**phoB (Phosphate regulon transcriptional regulatory protein PhoB) in Pseudomonas aeruginosa [P23620]**

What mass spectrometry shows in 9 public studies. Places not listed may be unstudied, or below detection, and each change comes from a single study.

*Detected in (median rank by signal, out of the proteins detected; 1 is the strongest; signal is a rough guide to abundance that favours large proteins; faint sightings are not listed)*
- cultured cells (Pseudomonas aeruginosa with Pseudomonas phage WCHPA-P1): no. 1700 of 3400 (1 study)
- cultured cells: no. 1900 of 3900 (5 studies, 1500 to 2900)
- cultured cells (Pseudomonas aeruginosa with Pseudomonas phage phiKZ): no. 1800 of 2700 (1 study)

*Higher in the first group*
- SsoPox W263I lactonase vs inactive SsoPox 5A8 — Pseudomonas aeruginosa PA14 cultures — 4.3× (n=4)
- GcL lactonase vs inactive SsoPox 5A8 — Pseudomonas aeruginosa PA14 cultures — 2.3× (n=4)
- SsoPox W263I plus GcL lactonases vs inactive SsoPox 5A8 — Pseudomonas aeruginosa PA14 cultures — 4.5× (n=4)

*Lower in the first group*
- carbenicillin (4 h) vs untreated 4 h control — Pseudomonas aeruginosa clinical isolate LESB58 grown in cation-adjusted Mueller-Hinton broth — 2.1× (n=4)
- nutrient-replete growth vs 48 h nitrogen starvation — Pseudomonas aeruginosa UCBPP-PA14 cells in MOPS minimal medium — 2.1× (n=4)